Title: Caenorhabditis elegans CELE_ZK973.11 – Thioredoxin domain-containing protein

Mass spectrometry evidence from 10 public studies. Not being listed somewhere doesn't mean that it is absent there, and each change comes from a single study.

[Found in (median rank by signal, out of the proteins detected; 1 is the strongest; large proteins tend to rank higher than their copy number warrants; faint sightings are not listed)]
whole body  rank 3000 of 4900 (2 studies, 2800 to 3100)
young adult  rank 3100 of 5200 (2 studies, 2700 to 3500)
whole organism  rank 3200 of 5200 (2 studies, 2900 to 3500)
whole animal  rank 3700 of 5500 (2 studies, 3400 to 4000)

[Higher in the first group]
insoluble protein aggregates from Caenorhabditis elegans; day 6 vs day 0, wild type: 1.5× (n=3)

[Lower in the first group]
soluble fraction of lysate from non-synchronized hsp-17 deletion Caenorhabditis elegans heated at 37 °C; added Hsp17 vs no added chaperone: 1.7× (n=4)